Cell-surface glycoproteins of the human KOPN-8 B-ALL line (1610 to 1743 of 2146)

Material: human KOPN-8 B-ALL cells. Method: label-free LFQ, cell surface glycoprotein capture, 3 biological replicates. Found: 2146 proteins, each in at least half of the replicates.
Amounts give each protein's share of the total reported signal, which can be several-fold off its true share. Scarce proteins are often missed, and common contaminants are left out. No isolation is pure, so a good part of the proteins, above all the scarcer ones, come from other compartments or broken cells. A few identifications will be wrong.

{"Symbol": "YBX1", "Protein id": "P67809", "Protein": "Y-box-binding protein 1", "Abundance (ppm)": 24, "Seen in": "3/3", "Known location": "cytoplasm and nucleus"}
{"Symbol": "BLM", "Protein id": "P54132", "Protein": "RecQ-like DNA helicase BLM", "Abundance (ppm)": 24, "Seen in": "3/3", "Known location": "nucleus"}
{"Symbol": "ALYREF", "Protein id": "Q86V81", "Protein": "THO complex subunit 4", "Abundance (ppm)": 24, "Seen in": "3/3", "Known location": "nucleus and cytoplasm"}
{"Symbol": "FXR1", "Protein id": "P51114", "Protein": "RNA-binding protein FXR1", "Abundance (ppm)": 24, "Seen in": "3/3", "Known location": "cytoplasm and cytoplasmic ribonucleoprotein granule"}
{"Symbol": "GTF3C3", "Protein id": "Q9Y5Q9", "Protein": "General transcription factor 3C polypeptide 3", "Abundance (ppm)": 24, "Seen in": "3/3", "Known location": "nucleus"}
{"Symbol": "GAK", "Protein id": "O14976", "Protein": "Cyclin-G-associated kinase", "Abundance (ppm)": 24, "Seen in": "3/3", "Known location": "cytoplasm and perinuclear region"}
{"Symbol": "HNRNPH2", "Protein id": "P55795", "Protein": "Heterogeneous nuclear ribonucleoprotein H2", "Abundance (ppm)": 24, "Seen in": "3/3", "Known location": "nucleus and nucleoplasm"}
{"Symbol": "TOMM40", "Protein id": "O96008", "Protein": "Mitochondrial import receptor subunit TOM40 homolog", "Abundance (ppm)": 24, "Seen in": "2/3", "Known location": "mitochondrion"}
{"Symbol": "HNRNPAB", "Protein id": "Q99729", "Protein": "Heterogeneous nuclear ribonucleoprotein A/B", "Abundance (ppm)": 24, "Seen in": "3/3", "Known location": "nucleus and cytoplasm"}
{"Symbol": "P4HA1", "Protein id": "P13674", "Protein": "Prolyl 4-hydroxylase subunit alpha-1", "Abundance (ppm)": 24, "Seen in": "3/3", "Known location": "endoplasmic reticulum"}
{"Symbol": "SRSF6", "Protein id": "Q13247", "Protein": "Serine/arginine-rich splicing factor 6", "Abundance (ppm)": 24, "Seen in": "3/3", "Known location": "nucleus"}
{"Symbol": "RRP8", "Protein id": "O43159", "Protein": "Ribosomal RNA-processing protein 8", "Abundance (ppm)": 24, "Seen in": "3/3", "Known location": "nucleus and nucleolus"}
{"Symbol": "SNU13", "Protein id": "P55769", "Protein": "NHP2-like protein 1", "Abundance (ppm)": 24, "Seen in": "3/3", "Known location": "nucleus and nucleolus"}
{"Symbol": "TBL3", "Protein id": "Q12788", "Protein": "Transducin beta-like protein 3", "Abundance (ppm)": 24, "Seen in": "3/3", "Known location": "nucleus and nucleolus"}
{"Symbol": "STXBP3", "Protein id": "O00186", "Protein": "Syntaxin-binding protein 3", "Abundance (ppm)": 24, "Seen in": "3/3", "Known location": "cytoplasm and cytosol"}
{"Symbol": "CARM1", "Protein id": "Q86X55", "Protein": "Histone-arginine methyltransferase CARM1", "Abundance (ppm)": 24, "Seen in": "3/3", "Known location": "nucleus and cytoplasm"}
{"Symbol": "TMEM87A", "Protein id": "Q8NBN3", "Protein": "Transmembrane protein 87A", "Abundance (ppm)": 24, "Seen in": "3/3", "Known location": "cell membrane and Golgi"}
{"Symbol": "TP53RK", "Protein id": "Q96S44", "Protein": "EKC/KEOPS complex subunit TP53RK", "Abundance (ppm)": 24, "Seen in": "3/3", "Known location": "cytoplasm and nucleus"}
{"Symbol": "WASHC5", "Protein id": "Q12768", "Protein": "WASH complex subunit 5", "Abundance (ppm)": 23, "Seen in": "3/3", "Known location": "cytoplasm and cytosol"}
{"Symbol": "GATAD2A", "Protein id": "Q86YP4", "Protein": "Transcriptional repressor p66-alpha", "Abundance (ppm)": 23, "Seen in": "3/3", "Known location": "nucleus and chromosome"}
{"Symbol": "SNRPA1", "Protein id": "P09661", "Protein": "U2 small nuclear ribonucleoprotein A'", "Abundance (ppm)": 23, "Seen in": "3/3", "Known location": "nucleus"}
{"Symbol": "AFAP1L2", "Protein id": "Q8N4X5", "Protein": "Actin filament-associated protein 1-like 2", "Abundance (ppm)": 23, "Seen in": "2/3", "Known location": "cytoplasm"}
{"Symbol": "SLC25A19", "Protein id": "Q9HC21", "Protein": "Mitochondrial thiamine pyrophosphate carrier", "Abundance (ppm)": 23, "Seen in": "3/3", "Known location": "mitochondrion"}
{"Symbol": "UTP11", "Protein id": "Q9Y3A2", "Protein": "Probable U3 small nucleolar RNA-associated protein 11", "Abundance (ppm)": 23, "Seen in": "3/3", "Known location": "nucleus and nucleolus"}
{"Symbol": "PARP14", "Protein id": "Q460N5", "Protein": "Protein mono-ADP-ribosyltransferase PARP14", "Abundance (ppm)": 23, "Seen in": "3/3", "Known location": "nucleus and cytoplasm"}
{"Symbol": "DDX56", "Protein id": "Q9NY93", "Protein": "Probable ATP-dependent RNA helicase DDX56", "Abundance (ppm)": 23, "Seen in": "2/3", "Known location": "nucleus and nucleolus"}
{"Symbol": "SCP2", "Protein id": "P22307", "Protein": "Sterol carrier protein 2", "Abundance (ppm)": 23, "Seen in": "3/3", "Known location": "peroxisome and cytoplasm"}
{"Symbol": "CDK5", "Protein id": "Q00535", "Protein": "Cyclin-dependent kinase 5", "Abundance (ppm)": 23, "Seen in": "3/3", "Known location": "cytoplasm and nucleus"}
{"Symbol": "ACTL6A", "Protein id": "O96019", "Protein": "Actin-like protein 6A", "Abundance (ppm)": 23, "Seen in": "2/3", "Known location": "nucleus"}
{"Symbol": "PPIP5K2", "Protein id": "O43314", "Protein": "Inositol hexakisphosphate and diphosphoinositol-pentakisphosphate kinase 2", "Abundance (ppm)": 23, "Seen in": "3/3", "Known location": "cytoplasm and cytosol"}
{"Symbol": "GTF3C4", "Protein id": "Q9UKN8", "Protein": "General transcription factor 3C polypeptide 4", "Abundance (ppm)": 23, "Seen in": "3/3", "Known location": "nucleus"}
{"Symbol": "CD79A", "Protein id": "P11912", "Protein": "B-cell antigen receptor complex-associated protein alpha chain", "Abundance (ppm)": 23, "Seen in": "2/3", "Known location": "cell membrane"}
{"Symbol": "EMD", "Protein id": "P50402", "Protein": "Emerin", "Abundance (ppm)": 23, "Seen in": "3/3", "Known location": "nucleus"}
{"Symbol": "MRPL22", "Protein id": "Q9NWU5", "Protein": "Large ribosomal subunit protein uL22m", "Abundance (ppm)": 23, "Seen in": "3/3", "Known location": "mitochondrion"}
{"Symbol": "FYTTD1", "Protein id": "Q96QD9", "Protein": "UAP56-interacting factor", "Abundance (ppm)": 23, "Seen in": "3/3", "Known location": "nucleus and nucleoplasm"}
{"Symbol": "SRSF10", "Protein id": "O75494", "Protein": "Serine/arginine-rich splicing factor 10", "Abundance (ppm)": 23, "Seen in": "3/3", "Known location": "nucleus and cytoplasm"}
{"Symbol": "DOCK11", "Protein id": "Q5JSL3", "Protein": "Dedicator of cytokinesis protein 11", "Abundance (ppm)": 22, "Seen in": "3/3", "Known location": ""}
{"Symbol": "MMTAG2", "Protein id": "Q9BU76", "Protein": "Multiple myeloma tumor-associated protein 2", "Abundance (ppm)": 22, "Seen in": "3/3", "Known location": ""}
{"Symbol": "PLCG2", "Protein id": "P16885", "Protein": "1-phosphatidylinositol 4,5-bisphosphate phosphodiesterase gamma-2", "Abundance (ppm)": 22, "Seen in": "3/3", "Known location": "membrane raft"}
{"Symbol": "ZYX", "Protein id": "Q15942", "Protein": "Zyxin", "Abundance (ppm)": 22, "Seen in": "3/3", "Known location": "cytoplasm and cytoskeleton"}
{"Symbol": "NHERF1", "Protein id": "O14745", "Protein": "Na(+)/H(+) exchange regulatory cofactor NHE-RF1", "Abundance (ppm)": 22, "Seen in": "3/3", "Known location": "cytoplasm and apical cell membrane"}
{"Symbol": "ANKRD44", "Protein id": "Q8N8A2", "Protein": "Serine/threonine-protein phosphatase 6 regulatory ankyrin repeat subunit B", "Abundance (ppm)": 22, "Seen in": "3/3", "Known location": ""}
{"Symbol": "PTPRB", "Protein id": "P23467", "Protein": "Receptor-type tyrosine-protein phosphatase beta", "Abundance (ppm)": 22, "Seen in": "3/3", "Known location": "membrane"}
{"Symbol": "ARG1", "Protein id": "P05089", "Protein": "Arginase-1", "Abundance (ppm)": 22, "Seen in": "3/3", "Known location": "cytoplasm and cytoplasmic granule"}
{"Symbol": "RABL6", "Protein id": "Q3YEC7", "Protein": "Rab-like protein 6", "Abundance (ppm)": 22, "Seen in": "3/3", "Known location": "cytoplasm and nucleus"}
{"Symbol": "SRRT", "Protein id": "Q9BXP5", "Protein": "Serrate RNA effector molecule homolog", "Abundance (ppm)": 22, "Seen in": "3/3", "Known location": "nucleus and nucleoplasm"}
{"Symbol": "INTS1", "Protein id": "Q8N201", "Protein": "Integrator complex subunit 1", "Abundance (ppm)": 22, "Seen in": "3/3", "Known location": "nucleus"}
{"Symbol": "PCMTD2", "Protein id": "Q9NV79", "Protein": "Protein-L-isoaspartate O-methyltransferase domain-containing protein 2", "Abundance (ppm)": 22, "Seen in": "2/3", "Known location": "cytoplasm"}
{"Symbol": "SUZ12", "Protein id": "Q15022", "Protein": "Polycomb protein SUZ12", "Abundance (ppm)": 22, "Seen in": "3/3", "Known location": "nucleus"}
{"Symbol": "H6PD", "Protein id": "O95479", "Protein": "GDH/6PGL endoplasmic bifunctional protein", "Abundance (ppm)": 22, "Seen in": "2/3", "Known location": "endoplasmic reticulum"}
{"Symbol": "FIP1L1", "Protein id": "Q6UN15", "Protein": "Pre-mRNA 3'-end-processing factor FIP1", "Abundance (ppm)": 22, "Seen in": "3/3", "Known location": "nucleus"}
{"Symbol": "TMX1", "Protein id": "Q9H3N1", "Protein": "Thioredoxin-related transmembrane protein 1", "Abundance (ppm)": 22, "Seen in": "3/3", "Known location": "endoplasmic reticulum and mitochondrion"}
{"Symbol": "FRYL", "Protein id": "O94915", "Protein": "Protein furry homolog-like", "Abundance (ppm)": 22, "Seen in": "3/3", "Known location": ""}
{"Symbol": "EZR", "Protein id": "P15311", "Protein": "Ezrin", "Abundance (ppm)": 22, "Seen in": "2/3", "Known location": "apical cell membrane and cell projection"}
{"Symbol": "CTR9", "Protein id": "Q6PD62", "Protein": "RNA polymerase-associated protein CTR9 homolog", "Abundance (ppm)": 22, "Seen in": "3/3", "Known location": "nucleus"}
{"Symbol": "TASOR", "Protein id": "Q9UK61", "Protein": "Protein TASOR", "Abundance (ppm)": 22, "Seen in": "3/3", "Known location": "nucleus and chromosome"}
{"Symbol": "ILK", "Protein id": "Q13418", "Protein": "Scaffold protein ILK", "Abundance (ppm)": 22, "Seen in": "3/3", "Known location": "cell junction and focal adhesion"}
{"Symbol": "MRPL41", "Protein id": "Q8IXM3", "Protein": "Large ribosomal subunit protein mL41", "Abundance (ppm)": 22, "Seen in": "3/3", "Known location": "mitochondrion"}
{"Symbol": "CEPT1", "Protein id": "Q9Y6K0", "Protein": "Choline/ethanolaminephosphotransferase 1", "Abundance (ppm)": 22, "Seen in": "2/3", "Known location": "endoplasmic reticulum and nucleus"}
{"Symbol": "PIK3R1", "Protein id": "P27986", "Protein": "Phosphatidylinositol 3-kinase regulatory subunit alpha", "Abundance (ppm)": 22, "Seen in": "2/3", "Known location": ""}
{"Symbol": "PMM2", "Protein id": "O15305", "Protein": "Phosphomannomutase 2", "Abundance (ppm)": 22, "Seen in": "3/3", "Known location": "cytoplasm"}
{"Symbol": "STK17B", "Protein id": "O94768", "Protein": "Serine/threonine-protein kinase 17B", "Abundance (ppm)": 22, "Seen in": "2/3", "Known location": "nucleus and cell membrane"}
{"Symbol": "UGDH", "Protein id": "O60701", "Protein": "UDP-glucose 6-dehydrogenase", "Abundance (ppm)": 22, "Seen in": "3/3", "Known location": ""}
{"Symbol": "ANXA7", "Protein id": "P20073", "Protein": "Annexin A7", "Abundance (ppm)": 21, "Seen in": "3/3", "Known location": ""}
{"Symbol": "ABHD16A", "Protein id": "O95870", "Protein": "Phosphatidylserine lipase ABHD16A", "Abundance (ppm)": 21, "Seen in": "3/3", "Known location": "membrane"}
{"Symbol": "ASS1", "Protein id": "P00966", "Protein": "Argininosuccinate synthase", "Abundance (ppm)": 21, "Seen in": "3/3", "Known location": "cytoplasm and cytosol"}
{"Symbol": "ARHGAP17", "Protein id": "Q68EM7", "Protein": "Rho GTPase-activating protein 17", "Abundance (ppm)": 21, "Seen in": "3/3", "Known location": "membrane and cytoplasm"}
{"Symbol": "MT-ND5", "Protein id": "P03915", "Protein": "NADH-ubiquinone oxidoreductase chain 5", "Abundance (ppm)": 21, "Seen in": "3/3", "Known location": "mitochondrion"}
{"Symbol": "DCAF1", "Protein id": "Q9Y4B6", "Protein": "DDB1- and CUL4-associated factor 1", "Abundance (ppm)": 21, "Seen in": "3/3", "Known location": "cytoplasm and nucleus"}
{"Symbol": "RALA", "Protein id": "P11233", "Protein": "Ras-related protein Ral-A", "Abundance (ppm)": 21, "Seen in": "3/3", "Known location": "cell membrane and cleavage furrow"}
{"Symbol": "RAB37", "Protein id": "Q96AX2", "Protein": "Ras-related protein Rab-37", "Abundance (ppm)": 21, "Seen in": "3/3", "Known location": "cytoplasmic vesicle and cell projection"}
{"Symbol": "SDHA", "Protein id": "P31040", "Protein": "Succinate dehydrogenase [ubiquinone] flavoprotein subunit, mitochondrial", "Abundance (ppm)": 21, "Seen in": "3/3", "Known location": "mitochondrion"}
{"Symbol": "BMP2K", "Protein id": "Q9NSY1", "Protein": "BMP-2-inducible protein kinase", "Abundance (ppm)": 21, "Seen in": "3/3", "Known location": "nucleus"}
{"Symbol": "ACBD3", "Protein id": "Q9H3P7", "Protein": "Golgi resident protein GCP60", "Abundance (ppm)": 21, "Seen in": "3/3", "Known location": "Golgi and mitochondrion"}
{"Symbol": "MFN2", "Protein id": "O95140", "Protein": "Mitofusin-2", "Abundance (ppm)": 21, "Seen in": "2/3", "Known location": "mitochondrion"}
{"Symbol": "BCAM", "Protein id": "P50895", "Protein": "Basal cell adhesion molecule", "Abundance (ppm)": 21, "Seen in": "3/3", "Known location": "cell membrane"}
{"Symbol": "CORO1B", "Protein id": "Q9BR76", "Protein": "Coronin-1B", "Abundance (ppm)": 21, "Seen in": "3/3", "Known location": "cytoplasm and cytoskeleton"}
{"Symbol": "RPP30", "Protein id": "P78346", "Protein": "Ribonuclease P protein subunit p30", "Abundance (ppm)": 21, "Seen in": "3/3", "Known location": "nucleus and nucleolus"}
{"Symbol": "NDUFS4", "Protein id": "O43181", "Protein": "NADH dehydrogenase [ubiquinone] iron-sulfur protein 4, mitochondrial", "Abundance (ppm)": 21, "Seen in": "2/3", "Known location": "mitochondrion"}
{"Symbol": "HSDL1", "Protein id": "Q3SXM5", "Protein": "Inactive hydroxysteroid dehydrogenase-like protein 1", "Abundance (ppm)": 21, "Seen in": "2/3", "Known location": "mitochondrion"}
{"Symbol": "CLCN3", "Protein id": "P51790", "Protein": "H(+)/Cl(-) exchange transporter 3", "Abundance (ppm)": 21, "Seen in": "2/3", "Known location": "early endosome membrane and late endosome membrane"}
{"Symbol": "WNK1", "Protein id": "Q9H4A3", "Protein": "Serine/threonine-protein kinase WNK1", "Abundance (ppm)": 21, "Seen in": "3/3", "Known location": "cytoplasm and nucleus"}
{"Symbol": "MRPS16", "Protein id": "Q9Y3D3", "Protein": "Small ribosomal subunit protein bS16m", "Abundance (ppm)": 21, "Seen in": "3/3", "Known location": "mitochondrion"}
{"Symbol": "CPSF3", "Protein id": "Q9UKF6", "Protein": "Cleavage and polyadenylation specificity factor subunit 3", "Abundance (ppm)": 21, "Seen in": "3/3", "Known location": "nucleus"}
{"Symbol": "BOP1", "Protein id": "Q14137", "Protein": "Ribosome biogenesis protein BOP1", "Abundance (ppm)": 21, "Seen in": "2/3", "Known location": "nucleus and nucleolus"}
{"Symbol": "CD200", "Protein id": "P41217", "Protein": "OX-2 membrane glycoprotein", "Abundance (ppm)": 21, "Seen in": "2/3", "Known location": "cell membrane"}
{"Symbol": "ME2", "Protein id": "P23368", "Protein": "NAD-dependent malic enzyme, mitochondrial", "Abundance (ppm)": 21, "Seen in": "3/3", "Known location": "mitochondrion"}
{"Symbol": "NUP88", "Protein id": "Q99567", "Protein": "Nuclear pore complex protein Nup88", "Abundance (ppm)": 21, "Seen in": "3/3", "Known location": "nucleus and nuclear pore complex"}
{"Symbol": "FDFT1", "Protein id": "P37268", "Protein": "Squalene synthase", "Abundance (ppm)": 21, "Seen in": "3/3", "Known location": "endoplasmic reticulum"}
{"Symbol": "MYADM", "Protein id": "Q96S97", "Protein": "Myeloid-associated differentiation marker", "Abundance (ppm)": 20, "Seen in": "3/3", "Known location": "membrane"}
{"Symbol": "RAF1", "Protein id": "P04049", "Protein": "RAF proto-oncogene serine/threonine-protein kinase", "Abundance (ppm)": 20, "Seen in": "3/3", "Known location": "cytoplasm and cell membrane"}
{"Symbol": "AGK", "Protein id": "Q53H12", "Protein": "Acylglycerol kinase, mitochondrial", "Abundance (ppm)": 20, "Seen in": "3/3", "Known location": "mitochondrion"}
{"Symbol": "RPL22L1", "Protein id": "Q6P5R6", "Protein": "Ribosomal protein eL22-like", "Abundance (ppm)": 20, "Seen in": "3/3", "Known location": ""}
{"Symbol": "ATP6V1A", "Protein id": "P38606", "Protein": "V-type proton ATPase catalytic subunit A", "Abundance (ppm)": 20, "Seen in": "3/3", "Known location": "cytoplasm and cytosol"}
{"Symbol": "SKIC3", "Protein id": "Q6PGP7", "Protein": "Superkiller complex protein 3", "Abundance (ppm)": 20, "Seen in": "3/3", "Known location": "cytoplasm and nucleus"}
{"Symbol": "SFXN2", "Protein id": "Q96NB2", "Protein": "Sideroflexin-2", "Abundance (ppm)": 20, "Seen in": "2/3", "Known location": "mitochondrion"}
{"Symbol": "UBE4A", "Protein id": "Q14139", "Protein": "Ubiquitin conjugation factor E4 A", "Abundance (ppm)": 20, "Seen in": "3/3", "Known location": "cytoplasm"}
{"Symbol": "PSMA7", "Protein id": "O14818", "Protein": "Proteasome subunit alpha type-7", "Abundance (ppm)": 20, "Seen in": "2/3", "Known location": "cytoplasm and nucleus"}
{"Symbol": "DYNLL1", "Protein id": "P63167", "Protein": "Dynein light chain 1, cytoplasmic", "Abundance (ppm)": 20, "Seen in": "3/3", "Known location": "cytoplasm and cytoskeleton"}
{"Symbol": "UQCRQ", "Protein id": "O14949", "Protein": "Cytochrome b-c1 complex subunit 8", "Abundance (ppm)": 20, "Seen in": "3/3", "Known location": "mitochondrion"}
{"Symbol": "PLRG1", "Protein id": "O43660", "Protein": "Pleiotropic regulator 1", "Abundance (ppm)": 20, "Seen in": "3/3", "Known location": "nucleus"}
{"Symbol": "ILVBL", "Protein id": "A1L0T0", "Protein": "2-hydroxyacyl-CoA lyase 2", "Abundance (ppm)": 20, "Seen in": "3/3", "Known location": "endoplasmic reticulum"}
{"Symbol": "SNTB2", "Protein id": "Q13425", "Protein": "Beta-2-syntrophin", "Abundance (ppm)": 20, "Seen in": "3/3", "Known location": "membrane and cytoplasmic vesicle"}
{"Symbol": "ALG10B/ALG10", "Protein id": "Q5I7T1", "Protein": "Dol-P-Glc:Glc(2)Man(9)GlcNAc(2)-PP-Dol alpha-1,2-glucosyltransferase", "Abundance (ppm)": 20, "Seen in": "3/3", "Known location": "endoplasmic reticulum"}
{"Symbol": "AKAP8", "Protein id": "O43823", "Protein": "A-kinase anchor protein 8", "Abundance (ppm)": 20, "Seen in": "2/3", "Known location": "nucleus and nucleolus"}
{"Symbol": "MRPS31", "Protein id": "Q92665", "Protein": "Small ribosomal subunit protein mS31", "Abundance (ppm)": 20, "Seen in": "3/3", "Known location": "mitochondrion"}
{"Symbol": "KIRREL1", "Protein id": "Q96J84", "Protein": "Kin of IRRE-like protein 1", "Abundance (ppm)": 20, "Seen in": "3/3", "Known location": "cell membrane"}
{"Symbol": "DYNC1I2", "Protein id": "Q13409", "Protein": "Cytoplasmic dynein 1 intermediate chain 2", "Abundance (ppm)": 20, "Seen in": "3/3", "Known location": "cytoplasm and cytoskeleton"}
{"Symbol": "MRPL49", "Protein id": "Q13405", "Protein": "Large ribosomal subunit protein mL49", "Abundance (ppm)": 20, "Seen in": "2/3", "Known location": "mitochondrion"}
{"Symbol": "ATIC", "Protein id": "P31939", "Protein": "Bifunctional purine biosynthesis protein ATIC", "Abundance (ppm)": 20, "Seen in": "3/3", "Known location": "cytoplasm and cytosol"}
{"Symbol": "USP36", "Protein id": "Q9P275", "Protein": "Ubiquitin carboxyl-terminal hydrolase 36", "Abundance (ppm)": 20, "Seen in": "3/3", "Known location": "nucleus and nucleolus"}
{"Symbol": "PLXNA3", "Protein id": "P51805", "Protein": "Plexin-A3", "Abundance (ppm)": 20, "Seen in": "3/3", "Known location": "cell membrane"}
{"Symbol": "UBTF", "Protein id": "P17480", "Protein": "Nucleolar transcription factor 1", "Abundance (ppm)": 20, "Seen in": "3/3", "Known location": "nucleus and nucleolus"}
{"Symbol": "POLR2E", "Protein id": "P19388", "Protein": "DNA-directed RNA polymerases I, II, and III subunit RPABC1", "Abundance (ppm)": 20, "Seen in": "3/3", "Known location": "nucleus and nucleolus"}
{"Symbol": "MAD2L1", "Protein id": "Q13257", "Protein": "Mitotic spindle assembly checkpoint protein MAD2A", "Abundance (ppm)": 20, "Seen in": "3/3", "Known location": "nucleus and chromosome"}
{"Symbol": "EIF5B", "Protein id": "O60841", "Protein": "Eukaryotic translation initiation factor 5B", "Abundance (ppm)": 20, "Seen in": "3/3", "Known location": "cytoplasm"}
{"Symbol": "SIGLEC10", "Protein id": "Q96LC7", "Protein": "Sialic acid-binding Ig-like lectin 10", "Abundance (ppm)": 20, "Seen in": "2/3", "Known location": "cell membrane and secreted"}
{"Symbol": "MOGS", "Protein id": "Q13724", "Protein": "Mannosyl-oligosaccharide glucosidase", "Abundance (ppm)": 19, "Seen in": "3/3", "Known location": "endoplasmic reticulum"}
{"Symbol": "EIF2AK2", "Protein id": "P19525", "Protein": "Interferon-induced, double-stranded RNA-activated protein kinase", "Abundance (ppm)": 19, "Seen in": "2/3", "Known location": "cytoplasm and nucleus"}
{"Symbol": "SASH3", "Protein id": "O75995", "Protein": "SAM and SH3 domain-containing protein 3", "Abundance (ppm)": 19, "Seen in": "3/3", "Known location": ""}
{"Symbol": "KDM2A", "Protein id": "Q9Y2K7", "Protein": "Lysine-specific demethylase 2A", "Abundance (ppm)": 19, "Seen in": "2/3", "Known location": "nucleus and nucleoplasm"}
{"Symbol": "NAP1L1", "Protein id": "P55209", "Protein": "Nucleosome assembly protein 1-like 1", "Abundance (ppm)": 19, "Seen in": "3/3", "Known location": "nucleus and melanosome"}
{"Symbol": "BCAP31", "Protein id": "P51572", "Protein": "B-cell receptor-associated protein 31", "Abundance (ppm)": 19, "Seen in": "3/3", "Known location": "endoplasmic reticulum"}
{"Symbol": "LRCH4", "Protein id": "O75427", "Protein": "Leucine-rich repeat and calponin homology domain-containing protein 4", "Abundance (ppm)": 19, "Seen in": "3/3", "Known location": "cell membrane"}
{"Symbol": "LIMA1", "Protein id": "Q9UHB6", "Protein": "LIM domain and actin-binding protein 1", "Abundance (ppm)": 19, "Seen in": "3/3", "Known location": "cytoplasm and cell junction"}
{"Symbol": "LRFN1", "Protein id": "Q9P244", "Protein": "Leucine-rich repeat and fibronectin type III domain-containing protein 1", "Abundance (ppm)": 19, "Seen in": "3/3", "Known location": "membrane and synapse"}
{"Symbol": "TRRAP", "Protein id": "Q9Y4A5", "Protein": "Transformation/transcription domain-associated protein", "Abundance (ppm)": 19, "Seen in": "3/3", "Known location": "nucleus"}
{"Symbol": "CPM", "Protein id": "P14384", "Protein": "Carboxypeptidase M", "Abundance (ppm)": 19, "Seen in": "3/3", "Known location": "cell membrane"}
{"Symbol": "ADSL", "Protein id": "P30566", "Protein": "Adenylosuccinate lyase", "Abundance (ppm)": 19, "Seen in": "3/3", "Known location": ""}
{"Symbol": "PRKAG1", "Protein id": "P54619", "Protein": "5'-AMP-activated protein kinase subunit gamma-1", "Abundance (ppm)": 19, "Seen in": "3/3", "Known location": ""}
{"Symbol": "SACM1L", "Protein id": "Q9NTJ5", "Protein": "Phosphatidylinositol-3-phosphatase SAC1", "Abundance (ppm)": 19, "Seen in": "3/3", "Known location": "endoplasmic reticulum and Golgi"}
{"Symbol": "BMPR1A", "Protein id": "P36894", "Protein": "Bone morphogenetic protein receptor type-1A", "Abundance (ppm)": 19, "Seen in": "2/3", "Known location": "cell membrane and cell surface"}
{"Symbol": "TYMS", "Protein id": "P04818", "Protein": "Thymidylate synthase", "Abundance (ppm)": 19, "Seen in": "3/3", "Known location": "nucleus and cytoplasm"}
{"Symbol": "WRNIP1", "Protein id": "Q96S55", "Protein": "ATPase WRNIP1", "Abundance (ppm)": 19, "Seen in": "3/3", "Known location": "nucleus and cytoplasm"}